== 4-Aminobutyric acid ==

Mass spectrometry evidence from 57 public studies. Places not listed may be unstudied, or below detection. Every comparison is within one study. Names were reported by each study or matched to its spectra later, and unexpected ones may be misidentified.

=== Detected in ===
- blood serum (Homo sapiens) — 5 studies
- blood plasma (Homo sapiens) — 4 studies
- liver (Mus musculus) — 4 studies
- leaf (Lactuca sativa) — 3 studies
- blood serum (Mus musculus) — 3 studies
- urine (Homo sapiens) — 2 studies
- cecal contents (Mus musculus) — 2 studies
- cecal contents (Mus musculus with Clostridium sporogenes) — 2 studies
- feces (Mus musculus with Clostridium sporogenes) — 2 studies
- heart (Rattus norvegicus) — 2 studies
- liver (Rattus norvegicus) — 2 studies
- cultured cells (Acinetobacter johnsonii) — 1 study
- cultured cells (Acinetobacter radioresistens) — 1 study
- seedling (Arabidopsis thaliana) — 1 study
- shoot (Arabidopsis thaliana) — 1 study
- inflorescence (Arabidopsis thaliana) — 1 study
- leaf (Arabidopsis thaliana) — 1 study
- root (Arabidopsis thaliana) — 1 study
- cultured cells (Auxenochlorella protothecoides) — 1 study
- blood plasma (Bos taurus) — 1 study
- uterine fluid (Bos taurus) — 1 study
- hypocotyl explant (Brassica napus) — 1 study
- duodenum (Canis lupus familiaris) — 1 study
- ileum (Canis lupus familiaris) — 1 study
- colon (Canis lupus familiaris) — 1 study
- rectum (Canis lupus familiaris) — 1 study
- whole body (Drosophila melanogaster) — 1 study
- head (Drosophila melanogaster) — 1 study
- cultured cells (Escherichia coli) — 1 study
- feces (Felis catus) — 1 study
- fruit (Fragaria x ananassa) — 1 study
- prostate (Homo sapiens) — 1 study
- bone marrow plasma (Homo sapiens) — 1 study
- skeletal muscle (Homo sapiens) — 1 study
- PC-3 cells (Homo sapiens) — 1 study
- feces (Homo sapiens with microbial community) — 1 study
- feces (Homo sapiens) — 1 study
- cerebellum (Homo sapiens) — 1 study
- inferior temporal gyrus (Homo sapiens) — 1 study
- juvenile (Metacarcinus magister) — 1 study
- kidney (Mus musculus) — 1 study
- lung (Mus musculus) — 1 study
- gastrocnemius muscle (Mus musculus) — 1 study
- bone marrow-derived macrophages (Mus musculus) — 1 study
- urine (Mus musculus) — 1 study
- cecal contents (Mus musculus with Bacteroides thetaiotaomicron) — 1 study
- feces (Mus musculus with Bacteroides thetaiotaomicron) — 1 study
- cecal contents (Mus musculus with Bacteroides thetaiotaomicron with Collinsella aerofaciens with Eubacterium rectale with Parabacteroides distasonis with Edwardsiella tarda) — 1 study
- cecal contents (Mus musculus with Bacteroides thetaiotaomicron with Collinsella aerofaciens with Eubacterium rectale with Parabacteroides distasonis with Edwardsiella tarda with Clostridium sporogenes) — 1 study
- cecal contents (Mus musculus with Anaerostipes sp.) — 1 study
- cecal contents (Mus musculus with Citrobacter portucalensis) — 1 study
- feces (Mus musculus) — 1 study
- feces (Mus musculus with Bacteroides thetaiotaomicron with Collinsella aerofaciens with Eubacterium rectale with Parabacteroides distasonis with Edwardsiella tarda) — 1 study
- feces (Mus musculus with Bacteroides thetaiotaomicron with Collinsella aerofaciens with Eubacterium rectale with Parabacteroides distasonis with Edwardsiella tarda with Clostridium sporogenes) — 1 study
- feces (Mus musculus with Anaerostipes sp.) — 1 study
- feces (Mus musculus with Citrobacter portucalensis) — 1 study
- blood serum (Mus musculus with Citrobacter portucalensis) — 1 study
- skeletal muscle (Mus musculus) — 1 study
- brain (Mus musculus) — 1 study
- stress erythroid progenitors (Mus musculus) — 1 study
- heart (Mus musculus) — 1 study
- leaf (Ocimum basilicum) — 1 study
- leaf (Oryza sativa) — 1 study
- caryopsis (Oryza sativa) — 1 study
- grain (Oryza sativa) — 1 study
- leaf (Panicum maximum) — 1 study
- infected red blood cells (Plasmodium falciparum with Homo sapiens) — 1 study
- leaf (Populus tremula x Populus tremuloides) — 1 study
- kidney cortex (Rattus norvegicus) — 1 study
- kidney outer medulla (Rattus norvegicus) — 1 study
- urine (Rattus norvegicus) — 1 study
- blood serum (Rattus norvegicus) — 1 study
- blood plasma (Rattus norvegicus) — 1 study
- hippocampus (Rattus norvegicus) — 1 study
- gastrocnemius muscle (Rattus norvegicus) — 1 study
- kidney (Rattus norvegicus) — 1 study
- lung (Rattus norvegicus) — 1 study
- brown adipose tissue (Rattus norvegicus) — 1 study
- white adipose tissue (Rattus norvegicus) — 1 study
- cultured cells (Saccharomyces cerevisiae) — 1 study
- ovary (Solanum lycopersicum) — 1 study
- fruit (Solanum lycopersicum) — 1 study
- root (Thesium chinense) — 1 study
- haustorium (Thesium chinense) — 1 study
- feces (microbial community with Canis lupus familiaris) — 1 study

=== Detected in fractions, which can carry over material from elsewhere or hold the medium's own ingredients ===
- cultured cells, culture medium (Acinetobacter johnsonii) — 1 study
- cultured cells, culture medium (Acinetobacter radioresistens) — 1 study
- cultured cells, culture medium (Escherichia coli) — 1 study

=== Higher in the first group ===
- cultivar Kasalath (indica) vs cultivar Nipponbare (japonica) — mature seeds (caryopses) of rice — 26-fold (n=4)
- Clostridium sporogenes mono-colonization vs germ-free — cecal contents of adult male Swiss Webster mice — 2-fold (n=4)
- conventional microbiota vs germ-free — cecal contents of adult male Swiss Webster mice — 1.5-fold (n=3)
- ridA Rid2 Rid7 triple knockout vs wild type — Salmonella enterica cells grown in M9 minimal medium — 3.4-fold (n=6)
- clindamycin with placebo (days 26-28) vs baseline — feces of healthy adult domestic shorthair cats — 43-fold (n=8)
- clindamycin with synbiotic (days 26-28) vs baseline — feces of healthy adult domestic shorthair cats — 49-fold (n=8)
- clindamycin with placebo (end of 21-day treatment) vs baseline — feces of healthy adult domestic shorthair research cats — 7.5-fold (n=4)
- Clostridium sporogenes mono-colonization vs germ-free — feces of adult male Swiss Webster mice — 1.8-fold (n=4)
- red LED (680 nm) vs white fluorescent light, 1 day at 300 µmol/(m2 s) — third leaf of red leaf lettuce (cv. Banchu Red Fire) seedlings grown hydroponically — 2.8-fold (n=5)
- 2.0% PEG6000 vs no PEG6000 in AtGolS2 line 5 — leaves of in vitro cultured hybrid aspen T89 shoots — 3-fold (n=5)
- 2.0% PEG6000 vs no PEG6000 in AtGolS2 line 14 — leaves of in vitro cultured hybrid aspen T89 shoots — 2.8-fold (n=5)
- pollination vs no pollination at 2 days after anthesis, wild type — ovaries of Micro-Tom tomato plants — 2.4-fold (n=6)
- procera mutant vs wild type, 2 days after anthesis, no pollination — ovaries of Micro-Tom tomato plants — 3.2-fold (n=6)
- 6 h mock pre-treatment vs no pre-treatment — conditioned medium (exudate) of Arabidopsis thaliana T87 suspension cells — 6.3-fold (n=7)
- conventional microbiota vs germ-free — urine of adult male Swiss Webster mice — 1.6-fold (n=3)

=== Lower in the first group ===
- LPS + IFN-gamma (18 h) vs untreated, in Hif1a knockout cells — bone marrow-derived macrophages from mice — 1.9-fold (n=4)
- Citrobacter portucalensis mono-colonization vs germ-free — cecal contents of adult male Swiss Webster mice — 3.5-fold (n=8)
- Citrobacter portucalensis mono-colonization vs germ-free — feces of adult male Swiss Webster mice — 6.8-fold (n=8)
- elf26 vs DMSO mock (6 h) — conditioned medium (exudate) of Arabidopsis thaliana T87 suspension cells — 5.3-fold (n=7)